**GPRC5A – Retinoic acid-induced protein 3 in Homo sapiens [Q8NFJ5] (entries 1 to 249 of 498)**

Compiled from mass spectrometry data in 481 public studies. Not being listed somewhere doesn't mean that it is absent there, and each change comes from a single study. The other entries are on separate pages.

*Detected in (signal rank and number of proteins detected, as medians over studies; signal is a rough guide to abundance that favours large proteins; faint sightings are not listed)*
KM12C cells	no. 270 of 6800 (1 study)
lung alveoli	no. 160 of 1700 (1 study)
bronchial epithelial cells (Homo sapiens with Severe acute respiratory syndrome coronavirus 2)	no. 350 of 5400 (1 study)
BT12 cells	no. 240 of 2400 (1 study)
KM12SM cells	no. 410 of 6700 (1 study)
cholangiocytes	no. 440 of 7500 (1 study)
SU.86.86 cells	no. 460 of 7900 (1 study)
liver metastasis	no. 440 of 7000 (1 study)
H226 cells	no. 290 of 3100 (1 study)
bronchoalveolar lavage fluid	no. 270 of 1800 (5 studies, 210 to 2900)
Panc 10.05 cells	no. 480 of 5500 (1 study)
A375R cells	no. 490 of 5600 (1 study)
3D intestinal model	no. 240 of 1100 (1 study)
bronchial epithelial cells (Homo sapiens with Severe acute respiratory syndrome-related coronavirus)	no. 540 of 5400 (1 study)
LS1034 cells	no. 660 of 7900 (1 study)
Calu-3 cells	no. 660 of 7400 (2 studies, 560 to 760)
jejunal enteroids	no. 630 of 6700 (1 study)
organotypic epidermis	no. 660 of 6700 (1 study)
intestinal organoid monolayers (Homo sapiens with microbial community)	no. 680 of 6300 (1 study)
H292 cells	no. 390 of 1700 (1 study)
3D intestinal model (Homo sapiens with Entamoeba histolytica)	no. 340 of 1200 (1 study)
Calu-3 cells (Homo sapiens with Severe acute respiratory syndrome coronavirus 2)	no. 850 of 7400 (4 studies, 520 to 4000)
OVCAR-8 cells	no. 800 of 6000 (3 studies, 530 to 980)
IMR-90 cells	no. 900 of 7500 (1 study)
amniotic fluid cells	no. 440 of 1800 (3 studies, 250 to 690)
KM12 cells	no. 780 of 5500 (2 studies, 250 to 1300)
H441 cells	no. 920 of 7600 (3 studies, 710 to 1400)
RERF-LC-KJ cells	no. 610 of 3300 (1 study)
A549-ACE2 cells (Homo sapiens with Severe acute respiratory syndrome-related coronavirus)	no. 820 of 5700 (1 study)
amnion	no. 540 of 2100 (1 study)
bile duct	no. 810 of 4600 (1 study)
gastric cancer cell lines	no. 1100 of 7500 (1 study)
DU145 cells	no. 990 of 6200 (2 studies, 900 to 1100)
EBC-1 cells	no. 900 of 5000 (2 studies, 660 to 1100)
low-grade serous ovarian carcinoma cell lines	no. 940 of 5500 (1 study)
MIA PaCa-2 cells	no. 930 of 5100 (13 studies, middle half 760 to 1100)
patient-derived tumoroids	no. 1100 of 6600 (1 study)
BLM cells	no. 1100 of 7700 (1 study)
bronchoalveolar lavage fluid (Homo sapiens with Severe acute respiratory syndrome coronavirus 2)	no. 350 of 720 (1 study)
PL45 cells	no. 660 of 2500 (1 study)
HPAC cells	no. 680 of 2400 (3 studies, 480 to 760)
skin organoid epidermis	no. 1200 of 7100 (1 study)
LPS141 cells	no. 1100 of 6600 (1 study)
SW1990 cells	no. 1200 of 7000 (1 study)
Panc-1 cells	no. 1200 of 6600 (5 studies, 880 to 3900)
alveoli	no. 550 of 1400 (1 study)
urine	no. 650 of 1900 (6 studies, 350 to 1600)
Capan-2 cells	no. 740 of 2400 (3 studies, 730 to 790)
A431 cells	no. 1400 of 7900 (3 studies, 1200 to 4700)
AsPC-1 cells	no. 980 of 4000 (3 studies, 810 to 2100)
SNU-C5 cells (Homo sapiens with Escherichia coli)	no. 1500 of 9100 (1 study)
MKN cells	no. 750 of 2200 (1 study)
BT-20 cells	no. 1500 of 8100 (1 study)
ABC-1 cells	no. 940 of 3300 (1 study)
NCI-H2030 cells	no. 1200 of 5600 (2 studies, 840 to 1600)
EGI-1 cells	no. 1300 of 5800 (1 study)
HPAF-II cells	no. 860 of 2700 (3 studies, 540 to 1100)
NCI-H23 cells	no. 1200 of 5400 (2 studies, 1100 to 1400)
HSC-6 cells	no. 950 of 3200 (1 study)
metastatic pancreatic ductal adenocarcinoma tumor	no. 1400 of 7000 (1 study)
EA.hy926 cells	no. 1500 of 7900 (2 studies, 750 to 2300)
JSQ-3 cells	no. 990 of 3300 (1 study)
bronchial epithelial cells	no. 1200 of 4600 (2 studies, 1100 to 1200)
HGEK-16 gingival keratinocytes (Homo sapiens with Aggregatibacter actinomycetemcomitans)	no. 1000 of 3300 (1 study)
HEK293A cells	no. 1200 of 4400 (1 study)
A549 cells	no. 1400 of 6300 (25 studies, middle half 1100 to 2400)
sweat	no. 550 of 920 (2 studies, 510 to 600)
SNU-C5 cells	no. 1600 of 8000 (1 study)
LS174T cells	no. 1400 of 6000 (1 study)
cervical squamous cell carcinoma cells	no. 1500 of 6300 (1 study)
OE33 cells	no. 1300 of 4600 (2 studies, 480 to 2000)
prostate cancer organoids	no. 1600 of 7100 (1 study)
SW480 cells	no. 1700 of 7900 (5 studies, 740 to 3300)
MCF7 cells	no. 1500 of 6400 (15 studies, middle half 900 to 2900)
NCI-H1568 cells	no. 1600 of 7200 (1 study)
SiHa cells (Homo sapiens with Human papillomavirus type 16)	no. 1200 of 3900 (1 study)
pancreatic tumor epithelium	no. 1100 of 3200 (1 study)
CaOV3 cells	no. 1300 of 5000 (1 study)
trophectoderm stem cells	no. 1000 of 3000 (1 study)
choroid plexus organoids	no. 1600 of 6300 (1 study)
AGS cells	no. 1400 of 5300 (3 studies, 980 to 2300)
HGEK-16 gingival keratinocytes (Homo sapiens with Aggregatibacter aphrophilus with Aggregatibacter actinomycetemcomitans)	no. 1200 of 3300 (1 study)
pancreatic cancer cell lines	no. 1200 of 3500 (1 study)
HaCaT cells	no. 1100 of 3000 (8 studies, middle half 960 to 1700)
glomeruli	no. 1300 of 4000 (2 studies)
pancreatic ductal adenocarcinoma xenograft (Homo sapiens with Mus musculus)	no. 1100 of 2800 (1 study)
NCI-H292 cells	no. 960 of 2000 (1 study)
lung adenocarcinoma cells	no. 1800 of 7100 (2 studies, 1200 to 2300)
LM3 cells	no. 1600 of 5300 (1 study)
low-grade serous ovarian cancer cells	no. 1300 of 3400 (1 study)
KYSE-270 cells	no. 2000 of 8300 (1 study)
NCI-H1975 cells	no. 1600 of 5500 (2 studies, 1600 to 1700)
HT-29 cells	no. 1900 of 7100 (6 studies, 630 to 2200)
lung	no. 1400 of 4000 (8 studies, middle half 1000 to 2400)
C-28/I2 cells	no. 1400 of 3800 (1 study)
HGEK-16 gingival keratinocytes	no. 1200 of 3100 (1 study)
HGEK-16 gingival keratinocytes (Homo sapiens with Aggregatibacter aphrophilus)	no. 1300 of 3300 (1 study)
epithelium overlying fibroblastic foci	no. 1100 of 2500 (1 study)
A375 cells	no. 1700 of 5600 (12 studies, middle half 1100 to 2200)
PEO1 cells	no. 1800 of 6300 (1 study)
HCT116 cells	no. 1700 of 5800 (25 studies, middle half 1500 to 2400)
BPH1 cells	no. 920 of 1600 (1 study)
PSN1 cells	no. 2200 of 8900 (1 study)
QBI-293 cells	no. 1900 of 7000 (1 study)
SK-HEP-1 cells	no. 1400 of 3600 (1 study)
epidermis	no. 1000 of 1900 (1 study)
triple-negative breast cancer cells	no. 1100 of 2300 (1 study)
NUGC cells	no. 1100 of 2200 (1 study)
thyroid gland	no. 1500 of 4000 (1 study)
colon cancer cells	no. 1900 of 6100 (1 study)
A549 cells (Homo sapiens with Simian adenovirus Y25 with Severe acute respiratory syndrome coronavirus 2)	no. 1900 of 6400 (1 study)
SK-MEL-147 cells	no. 2200 of 8000 (1 study)
SUIT-2 cells	no. 1200 of 2500 (1 study)
transplanted colon organoids	no. 2000 of 6700 (1 study)
pancreatic stroma	no. 1800 of 5300 (1 study)
IGROV1 cells	no. 1800 of 5200 (1 study)
BxPC-3 cells	no. 1400 of 3300 (3 studies, 1400 to 1500)
MDA-MB-231-LM2 cells	no. 1900 of 5600 (1 study)
lymph node	no. 1100 of 2000 (1 study)
pancreatic cancer cells	no. 2100 of 7000 (2 studies, 600 to 3600)
enteroids	no. 2000 of 6300 (1 study)
alveolar type 2 epithelial cells	no. 1300 of 2600 (1 study)
MDA-MB-231 cells	no. 1700 of 4300 (28 studies, middle half 1300 to 2500)
AC16 cells	no. 2000 of 6500 (2 studies, 1700 to 2300)
A549 cells (Homo sapiens with Severe acute respiratory syndrome coronavirus 2)	no. 1600 of 4100 (4 studies, 860 to 2200)
A549 cells (Homo sapiens with Human adenovirus C serotype 5)	no. 1900 of 5600 (1 study)
HMEC-1 cells	no. 1500 of 3300 (1 study)
SCC61 cells	no. 1500 of 3300 (1 study)
JHOC-5 cells	no. 2100 of 6900 (2 studies, 750 to 3500)
HT-1080 cells	no. 2400 of 8200 (3 studies, 2200 to 3300)
LN-229 cells	no. 1400 of 2900 (1 study)
CFPAC-1 cells	no. 1300 of 2300 (1 study)
LS180 cells	no. 2800 of 11000 (1 study)
BT-549 cells	no. 2000 of 5200 (2 studies, 1200 to 2800)
pancreatic tumor	no. 2400 of 7600 (3 studies, 1200 to 2400)
OECM-1 cells	no. 2300 of 6700 (1 study)
pancreatic stellate cells	no. 1800 of 4200 (1 study)
A549-ACE2 cells (Homo sapiens with Severe acute respiratory syndrome coronavirus 2)	no. 2200 of 6000 (2 studies, 830 to 3500)
urothelial cells (Homo sapiens with BK polyomavirus)	no. 2400 of 7500 (1 study)
T24 cells	no. 2200 of 6100 (2 studies, 1500 to 2900)
cancer cell lines	no. 2300 of 6600 (1 study)
MCF10A cells	no. 2300 of 6300 (7 studies, 810 to 4500)
iPSC-derived retinal pigment epithelium	no. 2500 of 7600 (1 study)
intestinal epithelial cell monolayers	no. 2100 of 5500 (1 study)
A549 cells (Homo sapiens with Influenza A virus)	no. 2400 of 7100 (4 studies, 1600 to 2700)
A549-ACE2 cells	no. 2300 of 6000 (2 studies, 800 to 3700)
exocrine pancreas parenchyma	no. 2200 of 5900 (1 study)
PC-3 cells	no. 2300 of 6400 (7 studies, 890 to 2700)
SW48 cells	no. 1700 of 3400 (1 study)
H4 neuroglioma cells	no. 1700 of 3500 (1 study)
SK-MEL-2 cells	no. 2400 of 6600 (1 study)
urothelial cells	no. 2600 of 7500 (1 study)
ACHN cells	no. 1700 of 3400 (1 study)
H1944 cells	no. 1500 of 2700 (1 study)
GAMG cells	no. 2500 of 7000 (2 studies, 2100 to 2900)
colon organoids	no. 2200 of 5400 (2 studies, 2000 to 2500)
ECRF24 cells	no. 1800 of 3300 (1 study)
mesenchymal stem cells	no. 1600 of 2700 (1 study)
MRC-5 cells	no. 2400 of 5900 (1 study)
cultured cancer cells	no. 2800 of 8300 (1 study)
OE19 cells	no. 1800 of 3200 (1 study)
lung tumor	no. 2200 of 5100 (4 studies, 1700 to 4500)
U2OS cells	no. 2300 of 5400 (11 studies, middle half 1900 to 3100)
placenta barrier model	no. 2700 of 7000 (1 study)
Caco-2 cells	no. 2300 of 5200 (5 studies, 2000 to 4700)
SW620 cells	no. 2600 of 6800 (3 studies, 1000 to 2700)
KGN cells	no. 1900 of 3500 (1 study)
Caco-2 cells (Homo sapiens with Severe acute respiratory syndrome coronavirus 2)	no. 2300 of 5200 (3 studies, 2100 to 3100)
Caki-2 cells	no. 1800 of 3300 (1 study)
MelJuSo cells	no. 2300 of 5000 (2 studies, 920 to 3700)
A549 cells (Homo sapiens with Influenza B virus)	no. 2400 of 5300 (1 study)
breast cell lines	no. 1600 of 2300 (1 study)
PNT1A cells	no. 2400 of 5300 (1 study)
Caki-1 cells	no. 1900 of 3400 (1 study)
hepatocyte-like cells	no. 1900 of 3300 (1 study)
breast tumor	no. 2100 of 3900 (4 studies, 1500 to 4600)
Hs 766T cells	no. 1800 of 2700 (1 study)
SNU-423 cells	no. 2800 of 6600 (1 study)
ARPE-19 cells	no. 2800 of 6600 (2 studies, 1600 to 3900)
jejunal mucosa	no. 2800 of 6400 (1 study)
tear fluid	no. 2000 of 3200 (2 studies, 1700 to 2200)
small airway	no. 1800 of 2600 (1 study)
SQ20B cells	no. 2000 of 3200 (1 study)
A549-hACE2 cells (Homo sapiens with Severe acute respiratory syndrome coronavirus 2)	no. 2900 of 6700 (1 study)
SK-OV-3 cells	no. 2500 of 4900 (1 study)
hTERT RPE-1 cells	no. 3000 of 7100 (3 studies, 1700 to 4500)
HFFF-TERT fibroblasts	no. 3000 of 7000 (1 study)
colorectal tumor	no. 2300 of 4000 (3 studies, 1300 to 4400)
DLD-1 cells	no. 2400 of 4200 (8 studies, middle half 2000 to 2400)
ovarian carcinoma	no. 2400 of 4400 (1 study)
T47D cells	no. 2900 of 6200 (2 studies, 2400 to 3400)
MCF7 and T47D cells	no. 3200 of 7400 (1 study)
GP2d cells	no. 2900 of 6200 (1 study)
NIH:OVCAR-3 cells	no. 2600 of 4900 (1 study)
A-498 cells	no. 2800 of 5300 (2 studies, 1700 to 3800)
jejunal enterocytes	no. 3000 of 6200 (1 study)
colorectal adenoma	no. 2700 of 5200 (2 studies, 2300 to 3200)
A549-hACE2 cells	no. 3100 of 6700 (1 study)
LX-2 cells	no. 3300 of 7300 (2 studies, 2000 to 4500)
MRC-5 cells (Homo sapiens with Simian adenovirus Y25 with Severe acute respiratory syndrome coronavirus 2)	no. 3000 of 5900 (1 study)
HaCaT cells (Homo sapiens with Human alphaherpesvirus 1)	no. 2900 of 5800 (1 study)
honeycomb cyst airway	no. 2300 of 3500 (1 study)
kidney endothelial cells	no. 3600 of 8500 (1 study)
pancreatic duct-like organoids	no. 2500 of 4200 (1 study)
brain endothelial cells	no. 3600 of 8500 (1 study)
U-87 MG cells	no. 3500 of 7900 (2 studies, 3200 to 3700)
HEK293 cells	no. 3400 of 7200 (7 studies, 1300 to 5100)
MDA-MB-468 cells	no. 3600 of 8200 (2 studies, 2400 to 4800)
AC16 cells (Homo sapiens with Severe acute respiratory syndrome coronavirus 2)	no. 2600 of 4400 (1 study)
HK-2 cells (Homo sapiens with Severe acute respiratory syndrome coronavirus 2)	no. 2600 of 4300 (1 study)
colon goblet cells	no. 3300 of 6800 (1 study)
urinary bladder	no. 2700 of 4600 (1 study)
HBEC3-KT cells	no. 2800 of 4600 (1 study)
CuFi-5 cells	no. 2500 of 3700 (1 study)
H1299 cells	no. 3600 of 7300 (3 studies, 2600 to 3800)
Flp-In T-REx 293 cells	no. 3800 of 8300 (1 study)
HLE-B3 cells	no. 2800 of 4600 (1 study)
ovarian clear cell carcinoma cells	no. 3300 of 6100 (1 study)
breast	no. 3600 of 7300 (1 study)
cardiac endothelial cells	no. 3900 of 8400 (1 study)
HPNE cells	no. 3000 of 4900 (1 study)
N/TERT-1 keratinocytes	no. 3500 of 6900 (1 study)
HUVEC	no. 3400 of 6300 (4 studies, 1100 to 3700)
kidney	no. 3400 of 6400 (1 study)
melanoma cells	no. 3800 of 7400 (1 study)
colorectal cancer organoids	no. 3500 of 6200 (3 studies, 490 to 3700)
trophoblast stem cells	no. 3000 of 4400 (1 study)
renal proximal tubular epithelial cells	no. 4000 of 7500 (1 study)
lung endothelial cells	no. 4300 of 8500 (1 study)
HFFF-TERT fibroblasts (Homo sapiens with Vaccinia virus)	no. 3900 of 7200 (1 study)
renal proximal tubular epithelial cells (Homo sapiens with BK polyomavirus)	no. 4100 of 7500 (1 study)
UM-UC-3 cells	no. 3400 of 5200 (1 study)
retinal pigment epithelium	no. 4000 of 7100 (1 study)
bladder cancer cell lines	no. 3300 of 4900 (1 study)
hepatic stellate cells	no. 3800 of 6400 (1 study)
KM12L4a cells	no. 3600 of 5600 (1 study)
ovarian tumor	no. 3900 of 6400 (1 study)
trophectoderm-like cells	no. 4500 of 8600 (1 study)
SK-BR-3 cells	no. 3600 of 5600 (1 study)
HCCLM3 cells	no. 3800 of 5800 (1 study)
articular chondrocytes	no. 4300 of 7200 (1 study)
SKOV3-IP1 cells	no. 4000 of 6300 (1 study)
blood outgrowth endothelial cells	no. 4600 of 8300 (1 study)
tumor pericytes	no. 3800 of 5600 (1 study)
SW1463 cells	no. 4800 of 8600 (1 study)
T-REx-293 cells	no. 4900 of 8900 (1 study)
fibroblasts (Homo sapiens with Human betaherpesvirus 5)	no. 4500 of 6900 (1 study)
1321N1 cells	no. 5700 of 11000 (1 study)
BT-474 cells	no. 4900 of 7700 (2 studies, 3600 to 6100)